# Homo sapiens BICRA – BRD4-interacting chromatin-remodeling complex-associated protein

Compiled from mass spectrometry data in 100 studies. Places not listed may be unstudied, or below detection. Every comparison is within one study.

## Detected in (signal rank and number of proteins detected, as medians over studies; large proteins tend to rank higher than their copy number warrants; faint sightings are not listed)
MD55A3 cells  #740 of 7700 (1 study)
D283 Med cells  #2400 of 9600 (1 study)
T-REx-293 cells  #3000 of 8900 (1 study)
neutrophils  #1600 of 2500 (1 study)
cancer cell lines  #3100 of 7300 (1 study)
NCI-H929 cells  #3500 of 8500 (1 study)
PANC-1 cells  #3500 of 8600 (1 study)
Flp-In T-REx 293 cells  #3500 of 8300 (1 study)
JJN-3 cells  #3700 of 8400 (1 study)
cerebral organoids  #3200 of 5100 (2 studies, 1400 to 5000)
Merkel cell carcinoma xenograft tumor (Homo sapiens with Mus musculus)  #4900 of 11000 (1 study)
induced pluripotent stem cells  #4300 of 7800 (7 studies, 120 to 4900)
SUM159PT cells  #3900 of 6400 (1 study)
embryonic stem cells  #4400 of 8000 (4 studies, 2700 to 6000)
Huh7 cells (Homo sapiens with Severe acute respiratory syndrome coronavirus 2)  #4300 of 7600 (1 study)
hESC-derived organoids  #4200 of 7200 (1 study)
T-ALL cells  #4400 of 7500 (1 study)
N/TERT-1 keratinocytes  #4300 of 6900 (1 study)
iPSC-derived cardiomyocytes  #5400 of 11000 (1 study)
MDA-MB-231 cells  #4900 of 8300 (2 studies, 4000 to 5900)
K029A cells  #4300 of 6300 (1 study)
CD4+ T cells  #4800 of 7700 (1 study)
Huh7 cells  #5200 of 9200 (2 studies, 4200 to 6300)
293T cells (Homo sapiens with Severe acute respiratory syndrome coronavirus 2)  #4800 of 7600 (1 study)
VCaP cells  #4600 of 7100 (1 study)
HEK293 cells  #5100 of 8500 (8 studies, middle half 4000 to 5700)
293T cells  #4800 of 7600 (1 study)
RC-K8 cells  #5000 of 7800 (1 study)
embryoid bodies  #4800 of 7200 (1 study)
foreskin fibroblasts  #5400 of 9000 (1 study)
SW1990 cells  #4800 of 7000 (1 study)
HCT116 cells  #5900 of 11000 (1 study)
SEM cells  #5200 of 8100 (1 study)
iPSC-derived retinal pigment epithelium  #5100 of 7600 (1 study)
HEK293T cells  #5400 of 8500 (5 studies, 3500 to 6600)
1BR3-hTERT cells  #5100 of 7400 (1 study)
lentoid bodies  #5600 of 8700 (1 study)
iPSC-derived neural cells  #5500 of 8300 (1 study)
MEL202 R625G-DEG cells  #5400 of 7900 (1 study)
OCI-Ly1 cells  #5500 of 7900 (1 study)
A549 cells (Homo sapiens with Influenza A virus)  #5700 of 8600 (1 study)
MAST109 cells  #5700 of 8700 (1 study)
LP-1 cells  #5500 of 8100 (1 study)
Mast97 cells  #5800 of 8700 (1 study)
1321N1 cells  #6400 of 11000 (1 study)
MDA-MB-468 cells  #6400 of 11000 (1 study)
OPM-2 cells  #5600 of 8100 (1 study)
SH-SY5Y cells  #6100 of 9400 (4 studies, 5200 to 6600)
KCNR cells  #5900 of 8700 (1 study)
SK-MEL-28 cells  #7500 of 11000 (1 study)

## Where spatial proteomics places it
nucleus  NCI-H1568 cells, NCI-H1975 cells, NCI-H2009 cells, NCI-H727 cells, HEK293 cells, iNeurons

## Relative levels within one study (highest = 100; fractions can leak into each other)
bone cancer cell lines 100, autonomic ganglia cancer cell lines 80, biliary tract cancer cell lines 74, haematopoietic and lymphoid cancer cell lines 67, down to pleura cancer cell lines 29
fractions of neural stem cells: nucleus 100, whole 23, cytosol 10

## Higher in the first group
human acute myeloid leukaemia cells | TGS1 knockdown vs control shRNA | 1.6x (n=3)
human clear cell renal cell carcinoma (ccRCC) cell line cells | STBD1 siRNA knockdown vs control siRNA | 1.6x (n=3)
FACS-sorted erythroid cells from in vitro differentiation of human CD34+ hematopoietic stem and progenitor cells | late basophilic stage vs proerythroblast/early basophilic stage | 2.3x (n=4)
FACS-sorted erythroid cells from in vitro differentiation of human CD34+ hematopoietic stem and progenitor cells | polychromatophilic stage vs late basophilic stage | 7.8x (n=4)
hepatic progenitor cells (day 9 of differentiation) derived from human embryonic stem cells | HNF4A DNA-binding domain deletion vs wild type, at day 9 | quantified only in Day 9 DBD mutant (n=4)
human Huh7 cells | 10 µM DUBTAC A1 (48 h) vs DMSO | 3.1x (n=3)
human hiPSC-derived Ngn2-induced neurons vs human hiPSCs | Ngn2-induced neurons (18 days) vs hiPSCs | 3.3x (n=2)
human induced pluripotent stem cells 201B7 vs human dermal fibroblasts HDF1388 in culture | iPSC 201B7 vs parental dermal fibroblasts | 160x (n=3)
human Ff-I01 iPSCs differentiated into hepatocyte-like cells in 2D culture | day 7 of differentiation vs day 0 iPSCs | 1.5x (n=3)
human OCI-Ly8 diffuse large B cell lymphoma cells | DOT1L inhibitor plus EZH2 inhibitor vs DMSO | 3.2x (n=4)

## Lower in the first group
primary B cells isolated from human peripheral blood and cultured | EBV infection (4 days) vs uninfected | 1.4x (n=3)
primary B cells isolated from human peripheral blood and cultured | EBV infection (7 days) vs uninfected | 1.5x (n=3)
primary B cells isolated from human peripheral blood and cultured | EBV infection (14 days) vs uninfected | 1.5x (n=3)
10-week cortical organoids differentiated from human induced pluripotent stem cells vs human induced pluripotent stem cells (UCLiOO017-A-1 line) | cortical organoids (IDMA medium) vs undifferentiated iPSCs | quantified only in iPSC (n=3)
human HCC827 lung adenocarcinoma cells | gefitinib-resistant HCC827/GR vs parental HCC827 | 1.9x (n=3)
human HEK293T cells | MG132 vs DMSO in cysteine-free medium | 1.7x (n=4)
human HMC3 microglial cells | Torin2 (24 h) vs DMSO | 1.5x (n=3)
NP-40-insoluble fraction of human IMR90 lung fibroblasts | replicative senescent vs proliferative, both ATP-supplemented | 1.7x (n=4)
H9 human embryonic stem cells differentiating into induced neurons by NGN2 induction | day 1 vs day 0 of neuronal differentiation | 1.5x (n=2)
H9 human embryonic stem cells differentiating into induced neurons by NGN2 induction | day 2 vs day 0 of neuronal differentiation | 1.4x (n=2)
H9 human embryonic stem cells differentiating into induced neurons by NGN2 induction | day 4 vs day 0 of neuronal differentiation | 1.4x (n=2)
H9 human embryonic stem cells differentiating into induced neurons by NGN2 induction | day 8 vs day 0 of neuronal differentiation | 1.3x (n=2)
human iPSC-derived cells carrying doxycycline-inducible NGN2, cultured feeder-free | day 7 of neuronal induction vs undifferentiated iPSCs | 2x (n=3)
human iPSC-derived cells carrying doxycycline-inducible NGN2, cultured feeder-free | day 14 of neuronal induction vs undifferentiated iPSCs | 1.8x (n=3)
human induced pluripotent stem cells differentiated into keratinocytes in culture | day 17 of differentiation vs day 0 | 1.6x (n=5)
human KOLF2.1J iPSCs differentiated into neurons in culture | day 14 of neuronal differentiation vs undifferentiated iPSCs | 1.6x (n=5)
human KOLF2.1J iPSCs differentiated into neurons in culture | day 28 of neuronal differentiation vs undifferentiated iPSCs | 1.6x (n=5)
human Ff-I01 iPSCs differentiated into hepatocyte-like cells in 2D culture | day 21 of differentiation vs day 0 iPSCs | 1.8x (n=3)
human MCF7 breast cancer cells | STARD7 shRNA knockdown vs control shRNA | 2.9x (n=3)
human SH-SY5Y neuroblastoma cells | differentiation for 10 days vs undifferentiated, wild type | 1.8x (n=3)
human SW620 colorectal adenocarcinoma cells vs human SW480 colorectal adenocarcinoma cells | SW620 vs SW480 cells | 1.3x (n=3)

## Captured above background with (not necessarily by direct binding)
streptavidin pull-downs of biotinylated proteins from human A549 cells expressing BRD9-TurboID vs streptavidin pull-downs of biotinylated proteins from human A549 cells expressing mCherry-TurboID | BRD9-TurboID vs mCherry-TurboID control | quantified only in BRD9 untreated (n=3)
BioID streptavidin pull-downs of BirA*-GR from human Flp-In T-REx 293 cells vs streptavidin pull-downs of BirA* control from human Flp-In T-REx 293 cells | BirA*-GR pull-down vs BirA* alone, both with dexamethasone | quantified only in GR Dex (n=2)
pull-downs from human HBL-1 DLBCL cells | anti-BCL7A pull-down vs IgG pull-down, cells with wild-type BCL7A | quantified only in BCL7A WT (n=2)
GlcNAz click-chemistry pull-downs from human HEK293T cells | GlcNAz labeling vs no GlcNAz | 5x (n=3)
streptavidin pull-downs of biotinylated proteins from human HEK293T cells | C-terminal BirA-PAX3-FOXO1 proximity labelling vs BirA alone | quantified only in C-BirA PAX3-FOXO1 (n=4)
streptavidin pull-downs of biotinylated proteins from human HEK293T cells expressing BioID-Myc constructs | BioID-Myc-EYA4 pull-down vs BioID-Myc alone | 5.4x (n=4)
streptavidin pull-downs of biotinylated proteins from human HEK293T cells expressing miniTurbo fusions | ZNF746 miniTurbo pull-down (DMSO) vs NLS-miniTurbo control | quantified only in ZNF746 DMSO (n=3)
immunoprecipitates from human HEK293T cells | anti-GFP vs anti-IgG pull-down, cells expressing mRFP-Q74 and GFP-SPP | 2.2x (n=3)
streptavidin pull-downs from human HEK293T cells expressing miniTurbo | G4PID pull-down vs miniTurbo alone | 5.2x (n=3)
nuclear extracts of human embryonic stem cell-derived retinal pigmented epithelium (hES-RPE) cells | BRG1 immunoprecipitation vs IgG control | quantified only in BRG1 IP (n=3)
co-immunoprecipitations from nuclear fractions of human LNCaP-AR cells | anti-BAF155 pull-down vs rabbit IgG control | quantified only in BAF155 LNCaP-AR (n=2)
streptavidin pull-downs of biotinylated proteins from human MRC-5/hTERT lung fibroblasts expressing TurboID fusions | TYK2-TurboID vs TurboID-GFP-NES, both with IFN-α2 for 20 min | quantified only in TYK2 20 min (n=3)
neutravidin pull-downs of biotinylated proteins from human NB4 cells expressing BirA ligase | C/EBPα p42-BirA vs BirA alone | 9.6x (n=8)
neutravidin pull-downs of biotinylated proteins from human NB4 cells expressing BirA ligase | C/EBPα p30-BirA vs BirA alone | 3.9x (n=4)
co-immunoprecipitations from nuclear fractions of human NCI-H660 cells | anti-BAF155 pull-down vs rabbit IgG control | quantified only in BAF155 H660 (n=3)
anti-IgG pull-downs from human NL20 bronchial epithelial cells | SMARCA4 (BRG1) pull-down vs IgG control | quantified only in SMARCA4 IP (n=2)
streptavidin pull-downs from human cells with doxycycline-induced NRAS Q61R expression after 14 days of senescence induction | 673A-Ald probe pull-down vs DMSO no-probe control | quantified only in 673A-Ald probe (n=4)
streptavidin pull-downs from human cells with doxycycline-induced NRAS Q61R expression after 14 days of senescence induction | 673A-MA probe pull-down vs DMSO no-probe control | quantified only in 673A-MA probe (n=4)

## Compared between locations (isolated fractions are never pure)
Homo sapiens CD4+ T cells | nucleus vs cytosol, resting cells | 7.2x higher (n=3)
human neural stem cells | nucleus vs whole cell input | 4.5x higher (n=4)
human neural stem cells | nucleus vs cytosol | 10x higher (n=4)

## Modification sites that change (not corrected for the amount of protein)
K1071 acetylation (Q9NZM4): human HAP1 cells | HDAC3 knockout with catalytically inactive HDAC3 vs wild type | 1.7x higher (n=3)
S1413 phosphorylation (Q9NZM4): human BL-2 Burkitt lymphoma cells | 30 min anti-IgM stimulation vs unstimulated, both with DMSO solvent | 1.3x lower (n=2)
S1413 phosphorylation (Q9NZM4): human SW-480 colorectal adenocarcinoma cells | LB-100 (4 µM, 12 h) vs untreated | 1.6x lower (n=4)
S755 phosphorylation (Q9NZM4): human cardiac myocytes (HCM) in culture | 10% serum (10 min) vs untreated | 2.1x lower (n=4)
S919 phosphorylation (Q9NZM4): human cardiac myocytes (HCM) in culture | 10% serum (10 min) vs untreated | 170x lower (n=4)
S919 phosphorylation (Q9NZM4): human ML-1 cells | 10% serum (10 min) vs untreated | 380x lower (n=4)
T737 phosphorylation (Q9NZM4): human cardiac myocytes (HCM) in culture | 10% serum (10 min) vs untreated | 4.6x higher (n=4)
T737 phosphorylation (Q9NZM4): human DLD-1 cells | 10% serum (10 min) vs untreated | 3.4x higher (n=4)
T921 phosphorylation (Q9NZM4): human BT-474 cells | 10% serum (10 min) vs untreated | 64x higher (n=4)
T925 phosphorylation (Q9NZM4): human BT-474 cells | 10% serum (10 min) vs untreated | 55x higher (n=4)